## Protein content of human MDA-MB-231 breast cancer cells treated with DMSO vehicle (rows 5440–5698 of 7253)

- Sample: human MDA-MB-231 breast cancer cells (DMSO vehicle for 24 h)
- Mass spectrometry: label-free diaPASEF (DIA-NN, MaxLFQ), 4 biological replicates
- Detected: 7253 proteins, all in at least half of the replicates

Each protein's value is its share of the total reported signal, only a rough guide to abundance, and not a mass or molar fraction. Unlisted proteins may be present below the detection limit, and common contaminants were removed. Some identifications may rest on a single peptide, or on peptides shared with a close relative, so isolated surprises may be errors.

5440. N-acylethanolamine-hydrolyzing acid amidase (NAAA) [Q02083]; 16 ppm
5441. Epsin-3 (EPN3/EPN1) [Q9H201]; 16 ppm
5442. Transcription initiation factor TFIID subunit 2 (TAF2) [Q6P1X5]; 16 ppm
5443. N-acetylgalactosamine kinase (GALK2) [Q01415]; 16 ppm
5444. Chromobox protein homolog 2 (CBX2) [Q14781]; 16 ppm
5445. Ubiquitin carboxyl-terminal hydrolase 32 (USP32) [Q8NFA0]; 16 ppm
5446. Testis-expressed protein 2 (TEX2) [Q8IWB9]; 16 ppm
5447. Leucine-rich repeats and immunoglobulin-like domains protein 2 (LRIG2) [O94898]; 16 ppm
5448. B-cell CLL/lymphoma 7 protein family member B (BCL7B) [Q9BQE9]; 16 ppm
5449. Phospholipase A and acyltransferase 3 (PLAAT3) [P53816]; 16 ppm
5450. Pre-mRNA cleavage complex 2 protein Pcf11 (PCF11) [O94913]; 16 ppm
5451. Trinucleotide repeat-containing gene 6B protein (TNRC6B) [Q9UPQ9]; 16 ppm
5452. Anthrax toxin receptor 1 (ANTXR1) [Q9H6X2]; 16 ppm
5453. Proline-rich protein PRCC (PRCC) [Q92733]; 16 ppm
5454. KH homology domain-containing protein 4 (KHDC4) [Q7Z7F0]; 16 ppm
5455. Rho-related GTP-binding protein RhoB (RHOB) [P62745]; 16 ppm
5456. Putative HLA class I histocompatibility antigen, alpha chain H (HLA-H) [P01893]; 16 ppm
5457. Alpha-N-acetylglucosaminidase (NAGLU) [P54802]; 16 ppm
5458. Iron-sulfur cluster assembly 2 homolog, mitochondrial (ISCA2) [Q86U28]; 15 ppm
5459. Syntaxin-18 (STX18) [Q9P2W9]; 15 ppm
5460. Putative ribosomal RNA-processing protein 7 homolog B (RRP7BP/RRP7A) [Q9NSQ0]; 15 ppm
5461. Nesprin-3 (SYNE3) [Q6ZMZ3]; 15 ppm
5462. Mothers against decapentaplegic homolog 2 (SMAD2) [Q15796]; 15 ppm
5463. Kelch repeat and BTB domain-containing protein 4 (KBTBD4) [Q9NVX7]; 15 ppm
5464. Acyl-CoA-binding domain-containing protein 6 (ACBD6) [Q9BR61]; 15 ppm
5465. DNA-directed RNA polymerase III subunit RPC7 (POLR3G) [O15318]; 15 ppm
5466. MAU2 chromatid cohesion factor homolog (MAU2) [Q9Y6X3]; 15 ppm
5467. Phosphatidylinositide phosphatase SAC2 (INPP5F) [Q9Y2H2]; 15 ppm
5468. EVI5-like protein (EVI5L) [Q96CN4]; 15 ppm
5469. RING1 and YY1-binding protein (RYBP) [Q8N488]; 15 ppm
5470. Dephospho-CoA kinase domain-containing protein (DCAKD) [Q8WVC6]; 15 ppm
5471. WD repeat-containing protein 13 (WDR13) [Q9H1Z4]; 15 ppm
5472. Galactose-1-phosphate uridylyltransferase (GALT) [P07902]; 15 ppm
5473. Actin maturation protease (ACTMAP) [Q5BKX5]; 15 ppm
5474. Nuclear pore membrane glycoprotein 210 (NUP210) [Q8TEM1]; 15 ppm
5475. Hypoxia-inducible factor 1-alpha inhibitor (HIF1AN) [Q9NWT6]; 15 ppm
5476. Carboxyl-terminal PDZ ligand of neuronal nitric oxide synthase protein (NOS1AP) [O75052]; 15 ppm
5477. BRCA1-A complex subunit RAP80 (UIMC1) [Q96RL1]; 15 ppm
5478. Phosphatidylinositol-3,5-bisphosphate 3-phosphatase MTMR6 (MTMR6) [Q9Y217]; 15 ppm
5479. Protein archease (ZBTB8OS) [Q8IWT0]; 15 ppm
5480. Retinoblastoma-like protein 1 (RBL1) [P28749]; 15 ppm
5481. Syntaxin-17 (STX17) [P56962]; 15 ppm
5482. Protein argonaute-1 (AGO1) [Q9UL18]; 15 ppm
5483. Syntaxin-16 (STX16) [O14662]; 15 ppm
5484. TLC domain-containing protein 4 (TLCD4) [Q96MV1]; 15 ppm
5485. Tumor necrosis factor receptor superfamily member 10D (TNFRSF10D) [Q9UBN6]; 15 ppm
5486. Programmed cell death protein 2 (PDCD2) [Q16342]; 15 ppm
5487. Outer kinetochore KNL1 complex subunit ZWINT (ZWINT) [O95229]; 15 ppm
5488. Probable ATP-dependent RNA helicase DDX59 (DDX59) [Q5T1V6]; 15 ppm
5489. N-alpha-acetyltransferase 40 (NAA40) [Q86UY6]; 15 ppm
5490. NAD-dependent protein deacetylase sirtuin-2 (SIRT2) [Q8IXJ6]; 15 ppm
5491. Intermembrane lipid transfer protein VPS13C (VPS13C) [Q709C8]; 15 ppm
5492. Structural maintenance of chromosomes protein 6 (SMC6) [Q96SB8]; 15 ppm
5493. E3 SUMO-protein ligase PIAS1 (PIAS1/PIAS2) [O75925]; 15 ppm
5494. Msx2-interacting protein (SPEN) [Q96T58]; 15 ppm
5495. Serine/threonine-protein kinase pim-3 (PIM3) [Q86V86]; 15 ppm
5496. Cell division cycle-associated 7-like protein (CDCA7L) [Q96GN5]; 15 ppm
5497. Polypeptide N-acetylgalactosaminyltransferase 4 (GALNT4) [Q8N4A0]; 15 ppm
5498. Selenoprotein F (SELENOF) [O60613]; 15 ppm
5499. Sorting nexin-7 (SNX7) [Q9UNH6]; 15 ppm
5500. Serine/threonine-protein kinase greatwall (MASTL) [Q96GX5]; 15 ppm
5501. ATR-interacting protein (ATRIP) [Q8WXE1]; 15 ppm
5502. Zinc finger CCHC domain-containing protein 3 (ZCCHC3) [Q9NUD5]; 15 ppm
5503. Hamartin (TSC1) [Q92574]; 15 ppm
5504. Sickle tail protein homolog (KIAA1217) [Q5T5P2]; 15 ppm
5505. Sister chromatid cohesion protein DCC1 (DSCC1) [Q9BVC3]; 15 ppm
5506. Origin recognition complex subunit 6 (ORC6) [Q9Y5N6]; 15 ppm
5507. Gamma-tubulin complex component 4 (TUBGCP4) [Q9UGJ1]; 15 ppm
5508. Vacuolar protein sorting-associated protein 37A (VPS37A) [Q8NEZ2]; 15 ppm
5509. MAX gene-associated protein (MGA) [Q8IWI9]; 15 ppm
5510. Tubulin--tyrosine ligase (TTL) [Q8NG68]; 15 ppm
5511. tRNA methyltransferase 10 homolog A (TRMT10A) [Q8TBZ6]; 15 ppm
5512. tRNA-splicing endonuclease subunit Sen54 (TSEN54) [Q7Z6J9]; 15 ppm
5513. Up-regulator of cell proliferation (URGCP) [Q8TCY9]; 15 ppm
5514. Chondroitin sulfate synthase 1 (CHSY1) [Q86X52]; 15 ppm
5515. Ubiquitin carboxyl-terminal hydrolase 17-like protein 3 (USP17L3/USP17L5/USP17L15/…) [A6NCW0]; 15 ppm
5516. ADP-ribosylation factor-like protein 15 (ARL15) [Q9NXU5]; 15 ppm
5517. Peroxisomal bifunctional enzyme (EHHADH) [Q08426]; 15 ppm
5518. WD repeat-containing protein 76 (WDR76) [Q9H967]; 15 ppm
5519. Macoilin (MACO1) [Q8N5G2]; 15 ppm
5520. Coiled-coil domain-containing protein 91 (CCDC91) [Q7Z6B0]; 15 ppm
5521. Dehydrogenase/reductase SDR family member 13 (DHRS13) [Q6UX07]; 15 ppm
5522. Disintegrin and metalloproteinase domain-containing protein 8 (ADAM8) [P78325]; 15 ppm
5523. Valine--tRNA ligase, mitochondrial (VARS2) [Q5ST30]; 15 ppm
5524. Ribonuclease 3 (DROSHA) [Q9NRR4]; 15 ppm
5525. Cdc42 effector protein 1 (CDC42EP1) [Q00587]; 15 ppm
5526. Dedicator of cytokinesis protein 4 (DOCK4) [Q8N1I0]; 15 ppm
5527. Transmembrane protein 164 (TMEM164) [Q5U3C3]; 15 ppm
5528. Retinal rod rhodopsin-sensitive cGMP 3',5'-cyclic phosphodiesterase subunit delta (PDE6D) [O43924]; 15 ppm
5529. Trafficking protein particle complex subunit 9 (TRAPPC9) [Q96Q05]; 15 ppm
5530. Carbamoyl-phosphate synthase [ammonia], mitochondrial (CPS1) [P31327]; 15 ppm
5531. Pre-rRNA-processing protein TSR2 homolog (TSR2) [Q969E8]; 15 ppm
5532. 6-phosphofructo-2-kinase/fructose-2,6-bisphosphatase 3 (PFKFB3) [Q16875]; 15 ppm
5533. Small glutamine-rich tetratricopeptide repeat-containing protein beta (SGTB) [Q96EQ0]; 15 ppm
5534. Zinc finger protein 143 (ZNF143) [P52747]; 15 ppm
5535. Adenosine 5'-monophosphoramidase HINT3 (HINT3) [Q9NQE9]; 15 ppm
5536. Intracellular hyaluronan-binding protein 4 (HABP4) [Q5JVS0]; 15 ppm
5537. Vacuolar protein sorting-associated protein 54 (VPS54) [Q9P1Q0]; 15 ppm
5538. Chromodomain Y-like protein 2 (CDYL2) [Q8N8U2]; 15 ppm
5539. CCR4-NOT transcription complex subunit 4 (CNOT4) [O95628]; 15 ppm
5540. NAD-dependent protein deacylase sirtuin-6 (SIRT6) [Q8N6T7]; 15 ppm
5541. Calmodulin-regulated spectrin-associated protein 1 (CAMSAP1) [Q5T5Y3]; 15 ppm
5542. Protein DOP1B (DOP1B) [Q9Y3R5]; 15 ppm
5543. PMS1 protein homolog 1 (PMS1) [P54277]; 15 ppm
5544. Telomerase-binding protein EST1A (SMG6) [Q86US8]; 15 ppm
5545. Nucleoporin NUP42 (NUP42) [O15504]; 15 ppm
5546. Ran-binding protein 10 (RANBP10/RANBP9) [Q6VN20]; 15 ppm
5547. CUE domain-containing protein 2 (CUEDC2) [Q9H467]; 15 ppm
5548. E3 ubiquitin-protein ligase RNF31 (RNF31) [Q96EP0]; 15 ppm
5549. Reticulon-2 (RTN2) [O75298]; 15 ppm
5550. RELT-like protein 1 (RELL1) [Q8IUW5]; 15 ppm
5551. Myocardin-related transcription factor A (MRTFA) [Q969V6]; 15 ppm
5552. Transcription initiation factor TFIID subunit 6 (TAF6) [P49848]; 15 ppm
5553. NF-kappa-B inhibitor-interacting Ras-like protein 2 (NKIRAS2) [Q9NYR9]; 15 ppm
5554. Protein yippee-like 5 (YPEL5) [P62699]; 15 ppm
5555. Deoxyguanosine kinase, mitochondrial (DGUOK) [Q16854]; 15 ppm
5556. Osteopetrosis-associated transmembrane protein 1 (OSTM1) [Q86WC4]; 15 ppm
5557. Methionine synthase reductase (MTRR) [Q9UBK8]; 15 ppm
5558. SWI/SNF-related matrix-associated actin-dependent regulator of chromatin subfamily E member 1-related (HMG20B) [Q9P0W2]; 15 ppm
5559. Zinc finger protein 362 (ZNF362/ZNF384) [Q5T0B9]; 15 ppm
5560. Dol-P-Man:Man(7)GlcNAc(2)-PP-Dol alpha-1,6-mannosyltransferase (ALG12) [Q9BV10]; 15 ppm
5561. Nuclear factor 1 X-type (NFIX) [Q14938]; 15 ppm
5562. Non-homologous end-joining factor 1 (NHEJ1) [Q9H9Q4]; 15 ppm
5563. Cytosolic carboxypeptidase 1 (AGTPBP1) [Q9UPW5]; 15 ppm
5564. R3H and coiled-coil domain-containing protein 1 (R3HCC1) [Q9Y3T6]; 15 ppm
5565. MAP kinase-interacting serine/threonine-protein kinase 1 (MKNK1) [Q9BUB5]; 15 ppm
5566. Coordinator of PRMT5 and differentiation stimulator (COPRS) [Q9NQ92]; 15 ppm
5567. Glutathione hydrolase 1 proenzyme (GGT1) [P19440]; 15 ppm
5568. Probable thioesterase PNKD (PNKD) [Q8N490]; 15 ppm
5569. DNA polymerase epsilon subunit 2 (POLE2) [P56282]; 15 ppm
5570. Transcription termination factor 4, mitochondrial (MTERF4) [Q7Z6M4]; 15 ppm
5571. Repressor of RNA polymerase III transcription MAF1 homolog (MAF1) [Q9H063]; 15 ppm
5572. FERM domain-containing protein 5 (FRMD5) [Q7Z6J6]; 15 ppm
5573. Trafficking protein particle complex subunit 2 (TRAPPC2/TRAPPC2B) [P0DI81]; 15 ppm
5574. Cell cycle progression protein 1 (CCPG1) [Q9ULG6]; 15 ppm
5575. Fructosamine-3-kinase (FN3K) [Q9H479]; 14 ppm
5576. UDP-N-acetylglucosamine transferase subunit ALG13 (ALG13) [Q9NP73]; 14 ppm
5577. Cysteine-rich protein 2-binding protein (KAT14) [Q9H8E8]; 14 ppm
5578. Forkhead box protein L3 (FOXL3) [A0A1W2PRP0]; 14 ppm
5579. Non-receptor tyrosine-protein kinase TYK2 (TYK2) [P29597]; 14 ppm
5580. cAMP-regulated phosphoprotein 19 (ARPP19) [P56211]; 14 ppm
5581. Glutathione S-transferase theta-1 (GSTT1) [P30711]; 14 ppm
5582. Solute carrier family 53 member 1 (XPR1) [Q9UBH6]; 14 ppm
5583. E3 ubiquitin-protein ligase RNF138 (RNF138) [Q8WVD3]; 14 ppm
5584. Folylpolyglutamate synthase, mitochondrial (FPGS) [Q05932]; 14 ppm
5585. Plasma membrane calcium-transporting ATPase 2 (ATP2B2) [Q01814]; 14 ppm
5586. F-box only protein 21 (FBXO21) [O94952]; 14 ppm
5587. Glutamyl-tRNA(Gln) amidotransferase subunit A, mitochondrial (QRSL1) [Q9H0R6]; 14 ppm
5588. DNA repair and recombination protein RAD54B (RAD54B) [Q9Y620]; 14 ppm
5589. AP-5 complex subunit mu-1 (AP5M1) [Q9H0R1]; 14 ppm
5590. NADP-dependent malic enzyme, mitochondrial (ME3) [Q16798]; 14 ppm
5591. Kelch-like protein 11 (KLHL11) [Q9NVR0]; 14 ppm
5592. TNF receptor-associated factor 1 (TRAF1) [Q13077]; 14 ppm
5593. tRNA-splicing endonuclease subunit Sen15 (TSEN15) [Q8WW01]; 14 ppm
5594. Carboxypeptidase A4 (CPA4) [Q9UI42]; 14 ppm
5595. Tetratricopeptide repeat protein 13 (TTC13) [Q8NBP0]; 14 ppm
5596. Serine/threonine-protein kinase VRK3 (VRK3) [Q8IV63]; 14 ppm
5597. Large ribosomal subunit protein mL42 (MRPL42) [Q9Y6G3]; 14 ppm
5598. Protein Smaug homolog 2 (SAMD4B) [Q5PRF9]; 14 ppm
5599. DDB1- and CUL4-associated factor 15 (DCAF15) [Q66K64]; 14 ppm
5600. Transmembrane protein 181 (TMEM181) [Q9P2C4]; 14 ppm
5601. Ankyrin repeat and SAM domain-containing protein 1A (ANKS1A) [Q92625]; 14 ppm
5602. Host cell factor 2 (HCFC2) [Q9Y5Z7]; 14 ppm
5603. Mitotic checkpoint serine/threonine-protein kinase BUB1 (BUB1) [O43683]; 14 ppm
5604. Receptor-type tyrosine-protein phosphatase mu (PTPRM) [P28827]; 14 ppm
5605. Nucleoside diphosphate kinase 6 (NME6) [O75414]; 14 ppm
5606. Cell cycle checkpoint control protein RAD9A (RAD9A) [Q99638]; 14 ppm
5607. Semaphorin-3A (SEMA3A) [Q14563]; 14 ppm
5608. Secernin-2 (SCRN2) [Q96FV2]; 14 ppm
5609. F-box only protein 38 (FBXO38) [Q6PIJ6]; 14 ppm
5610. Condensin-2 complex subunit H2 (NCAPH2) [Q6IBW4]; 14 ppm
5611. Huntingtin-interacting protein 1 (HIP1) [O00291]; 14 ppm
5612. Actin-related protein 5 (ACTR5) [Q9H9F9]; 14 ppm
5613. Sedoheptulokinase (SHPK) [Q9UHJ6]; 14 ppm
5614. DNA polymerase epsilon catalytic subunit A (POLE) [Q07864]; 14 ppm
5615. Glucose-induced degradation protein 4 homolog (GID4) [Q8IVV7]; 14 ppm
5616. Constitutive coactivator of PPAR-gamma-like protein 2 (FAM120C) [Q9NX05]; 14 ppm
5617. MAD2L1-binding protein (MAD2L1BP) [Q15013]; 14 ppm
5618. DNL-type zinc finger protein (DNLZ) [Q5SXM8]; 14 ppm
5619. Methyltransferase-like 26 (METTL26) [Q96S19]; 14 ppm
5620. Histone-lysine N-methyltransferase SUV39H1 (SUV39H1) [O43463]; 14 ppm
5621. Coiled-coil domain-containing protein 9B (CCDC9B) [Q6ZUT6]; 14 ppm
5622. Speckle-type POZ protein (SPOP) [O43791]; 14 ppm
5623. Lysine-specific demethylase 2B (KDM2B) [Q8NHM5]; 14 ppm
5624. Cytoplasmic phosphatidylinositol transfer protein 1 (PITPNC1) [Q9UKF7]; 14 ppm
5625. Receptor-type tyrosine-protein phosphatase epsilon (PTPRE) [P23469]; 14 ppm
5626. Mitochondrial nicotinamide adenine dinucleotide transporter SLC25A52 (SLC25A52) [Q3SY17]; 14 ppm
5627. Protein spinster homolog 1 (SPNS1) [Q9H2V7]; 14 ppm
5628. Ceramide synthase 6 (CERS6) [Q6ZMG9]; 14 ppm
5629. Transforming growth factor-beta receptor-associated protein 1 (TGFBRAP1) [Q8WUH2]; 14 ppm
5630. Haloacid dehalogenase-like hydrolase domain-containing protein 3 (HDHD3) [Q9BSH5]; 14 ppm
5631. Aprataxin (APTX) [Q7Z2E3]; 14 ppm
5632. Pirin (PIR) [O00625]; 14 ppm
5633. Lysophosphatidic acid phosphatase type 6 (ACP6) [Q9NPH0]; 14 ppm
5634. tRNA endonuclease ANKZF1 (ANKZF1) [Q9H8Y5]; 14 ppm
5635. Rho GTPase-activating protein 11A (ARHGAP11A) [Q6P4F7]; 14 ppm
5636. Serine/threonine-protein kinase Nek6 (NEK6) [Q9HC98]; 14 ppm
5637. Intraflagellar transport protein 22 homolog (IFT22) [Q9H7X7]; 14 ppm
5638. PHD finger protein 10 (PHF10) [Q8WUB8]; 14 ppm
5639. Tectonin beta-propeller repeat-containing protein 2 (TECPR2) [O15040]; 14 ppm
5640. Myeloid leukemia factor 2 (MLF2) [Q15773]; 14 ppm
5641. LETM1 domain-containing protein 1 (LETMD1) [Q6P1Q0]; 14 ppm
5642. Serine/Arginine-related protein 53 (RSRC1) [Q96IZ7]; 14 ppm
5643. Pleckstrin homology domain-containing family M member 2 (PLEKHM2) [Q8IWE5]; 14 ppm
5644. F-box only protein 3 (FBXO3) [Q9UK99]; 14 ppm
5645. Actin remodeling regulator NHS (NHS) [Q6T4R5]; 14 ppm
5646. DNA replication complex GINS protein PSF2 (GINS2) [Q9Y248]; 14 ppm
5647. FGFR1 oncogene partner 2 (FGFR1OP2) [Q9NVK5]; 14 ppm
5648. Kelch-like protein 26 (KLHL26) [Q53HC5]; 14 ppm
5649. Tumor suppressor candidate 2 (TUSC2) [O75896]; 14 ppm
5650. Zinc finger protein Rlf (RLF) [Q13129]; 14 ppm
5651. Vacuolar fusion protein MON1 homolog B (MON1B) [Q7L1V2]; 14 ppm
5652. CCR4-NOT transcription complex subunit 11 (CNOT11) [Q9UKZ1]; 14 ppm
5653. Coiled-coil domain-containing protein 174 (CCDC174) [Q6PII3]; 14 ppm
5654. Plasmanylethanolamine desaturase 1 (PEDS1) [A5PLL7]; 14 ppm
5655. Intraflagellar transport protein 27 homolog (IFT27) [Q9BW83]; 14 ppm
5656. Nuclease EXOG, mitochondrial (EXOG) [Q9Y2C4]; 14 ppm
5657. DENN domain-containing protein 1A (DENND1A) [Q8TEH3]; 14 ppm
5658. tRNA (guanine(10)-N(2))-methyltransferase TRMT11 (TRMT11) [Q7Z4G4]; 14 ppm
5659. Rho-related GTP-binding protein RhoE (RND3) [P61587]; 14 ppm
5660. Protein timeless homolog (TIMELESS) [Q9UNS1]; 14 ppm
5661. Fos-related antigen 2 (FOSL2) [P15408]; 14 ppm
5662. Thrombomodulin (THBD) [P07204]; 14 ppm
5663. Transmembrane protein 62 (TMEM62) [Q0P6H9]; 14 ppm
5664. Nuclear receptor coactivator 3 (NCOA3) [Q9Y6Q9]; 14 ppm
5665. Charged multivesicular body protein 4a (CHMP4A) [Q9BY43]; 14 ppm
5666. Solute carrier family 25 member 32 (SLC25A32) [Q9H2D1]; 14 ppm
5667. Peroxisomal acyl-coenzyme A oxidase 3 (ACOX3) [O15254]; 14 ppm
5668. DNA repair protein XRCC3 (XRCC3) [O43542]; 14 ppm
5669. Cyclin-dependent kinase 16 (CDK16/CDK17) [Q00536]; 14 ppm
5670. Palmitoyltransferase ZDHHC5 (ZDHHC5) [Q9C0B5]; 14 ppm
5671. Peptidyl-tRNA hydrolase (PTRH1) [Q86Y79]; 14 ppm
5672. C-C chemokine receptor-like 2 (CCRL2) [O00421]; 14 ppm
5673. F-box/LRR-repeat protein 20 (FBXL20) [Q96IG2]; 14 ppm
5674. Vacuolar protein sorting-associated protein 8 homolog (VPS8) [Q8N3P4]; 14 ppm
5675. Transmembrane protein 223 (TMEM223) [A0PJW6]; 14 ppm
5676. Centrosomal protein of 192 kDa (CEP192) [Q8TEP8]; 14 ppm
5677. Tyrosine-protein kinase Fer (FER) [P16591]; 14 ppm
5678. Transforming protein RhoA (RHOA) [P61586]; 14 ppm
5679. Maestro heat-like repeat-containing protein family member 1 (MROH1) [Q8NDA8]; 14 ppm
5680. Ras-related protein Rab-2B (RAB2B) [Q8WUD1]; 14 ppm
5681. A-kinase anchor protein 10, mitochondrial (AKAP10) [O43572]; 14 ppm
5682. Sodium-dependent multivitamin transporter (SLC5A6) [Q9Y289]; 14 ppm
5683. BEN domain-containing protein 3 (BEND3) [Q5T5X7]; 14 ppm
5684. TATA box-binding protein-associated factor RNA polymerase I subunit C (TAF1C) [Q15572]; 14 ppm
5685. ATP synthase mitochondrial F1 complex assembly factor 2 (ATPAF2) [Q8N5M1]; 14 ppm
5686. Proteasome assembly chaperone 4 (PSMG4) [Q5JS54]; 14 ppm
5687. Histone deacetylase complex subunit SAP30 (SAP30) [O75446]; 14 ppm
5688. Membrane-associated guanylate kinase, WW and PDZ domain-containing protein 1 (MAGI1) [Q96QZ7]; 14 ppm
5689. CLK4-associating serine/arginine rich protein (CLASRP) [Q8N2M8]; 14 ppm
5690. BRCA2-interacting transcriptional repressor EMSY (EMSY) [Q7Z589]; 14 ppm
5691. DNA polymerase subunit gamma-1 (POLG) [P54098]; 14 ppm
5692. Ubiquitin-like modifier-activating enzyme 7 (UBA7) [P41226]; 14 ppm
5693. Very-long-chain (3R)-3-hydroxyacyl-CoA dehydratase 1 (HACD1) [B0YJ81]; 14 ppm
5694. Transmembrane protein 69 (TMEM69) [Q5SWH9]; 14 ppm
5695. Centromere protein I (CENPI) [Q92674]; 14 ppm
5696. Cytoplasmic dynein 2 intermediate chain 2 (DYNC2I2) [Q96EX3]; 14 ppm
5697. Nonsense-mediated mRNA decay factor SMG5 (SMG5) [Q9UPR3]; 14 ppm
5698. Major facilitator superfamily domain-containing protein 8 (MFSD8) [Q8NHS3]; 14 ppm